# Akt2 RAC-beta serine/threonine-protein kinase in Rattus norvegicus

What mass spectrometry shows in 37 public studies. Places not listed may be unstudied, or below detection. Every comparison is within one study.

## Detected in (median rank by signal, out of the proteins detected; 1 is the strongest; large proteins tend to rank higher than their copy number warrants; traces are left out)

• submandibular gland  no. 1600 of 4700 (1 study)
• left atrium  no. 1900 of 5600 (1 study)
• right atrium  no. 2000 of 5700 (1 study)
• skeletal muscle  no. 1200 of 1700 (1 study)
• cardiomyocytes  no. 2100 of 5500 (1 study)
• INS-1E cells  no. 2900 of 10000 (1 study)
• right ventricle  no. 2200 of 5300 (1 study)
• neurointermediate lobe of pituitary  no. 2600 of 7400 (2 studies, 1500 to 3800)
• heart left ventricle  no. 1800 of 3400 (3 studies, 1400 to 2000)
• testis  no. 1700 of 2900 (3 studies, 1600 to 3000)
• heart  no. 2200 of 4400 (7 studies, 1100 to 2700)
• INS-1 832/13 cells  no. 1900 of 3200 (1 study)
• left ventricle  no. 2400 of 5400 (1 study)
• ovary  no. 1600 of 2400 (1 study)
• lateral septum  no. 2100 of 3800 (1 study)
• cerebellum molecular layer  no. 2600 of 5100 (1 study)
• oligodendrocyte precursor cells  no. 2300 of 3400 (1 study)
• kidney  no. 3600 of 7300 (3 studies, 1600 to 4500)
• liver  no. 2900 of 4600 (3 studies, 2700 to 2900)
• NR8383 cells  no. 3400 of 6000 (1 study)
• frontal cortex  no. 3800 of 6700 (1 study)
• spinal cord  no. 3500 of 5700 (2 studies, 3400 to 3600)
• primitive heart tube  no. 4100 of 7100 (1 study)
• hippocampus  no. 4500 of 8500 (2 studies, 3700 to 5300)
• heart primordium  no. 5000 of 7200 (1 study)

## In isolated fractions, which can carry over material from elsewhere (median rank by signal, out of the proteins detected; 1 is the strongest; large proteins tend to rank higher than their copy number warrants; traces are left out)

• INS-1E cells, cytoplasm  no. 1300 of 6800 (1 study)
• L6 myoblasts, membranes  no. 1600 of 6200 (1 study)

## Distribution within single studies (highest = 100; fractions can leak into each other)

• fractions of INS-1E cells: cytoplasm 100, whole 31, nucleus 5, membranes 4

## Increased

• 3 days of differentiation vs undifferentiated myoblasts [membrane-enriched fraction of rat L6 myoblast cell line differentiated into myotubes]: 1.3x (n=3)
• 7-day myotubes vs undifferentiated myoblasts [membrane-enriched fraction of rat L6 myoblast cell line differentiated into myotubes]: 1.6x (n=3)

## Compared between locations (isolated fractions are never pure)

• cytoplasm vs total lysate [Rattus norvegicus INS-1E cells]: 2.5x higher (n=3)
• membrane fraction vs total lysate [Rattus norvegicus INS-1E cells]: 6.5x lower (n=3)
• nucleus vs total lysate [Rattus norvegicus INS-1E cells]: 7.2x lower (n=3)
• left atrium vs left ventricle [heart tissue of rats]: 1.6x higher (n=3)

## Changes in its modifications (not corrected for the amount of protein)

• S126 phosphorylation (P47197): hyperosmotic stress vs untreated [differentiated rat L6 myotubes]: 3.7x higher (n=3)
• S474 phosphorylation (P47197): aripiprazole vs untreated [differentiated rat L6 myotubes]: 2.5x lower (n=4)
• S474 phosphorylation (P47197): AICAR and A-769662 vs untreated [differentiated rat L6 myotubes]: 2.7x higher (n=3)
• S476 phosphorylation (P47197): insulin vs basal, calorie restricted [epitrochlearis muscle of 22-month-old female rats]: quantified only in female CR insulin (n=7)
• S478 phosphorylation (P47197): AICAR and A-769662 vs untreated [differentiated rat L6 myotubes]: 2.7x higher (n=3)